CTHT_0071060 (ribonucleoside-diphosphate reductase), Chaetomium thermophilum

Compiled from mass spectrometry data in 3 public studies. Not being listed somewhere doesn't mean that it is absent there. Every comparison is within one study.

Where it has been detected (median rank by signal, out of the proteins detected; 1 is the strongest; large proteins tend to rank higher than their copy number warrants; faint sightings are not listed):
cultured cells: #1500 of 5000 (1 study)
mycelium: #1500 of 3700 (1 study)

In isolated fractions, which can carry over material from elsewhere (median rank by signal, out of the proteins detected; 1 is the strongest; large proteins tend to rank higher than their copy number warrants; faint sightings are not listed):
cultured cells, high-molecular-weight SEC fractions: #350 of 3000 (1 study)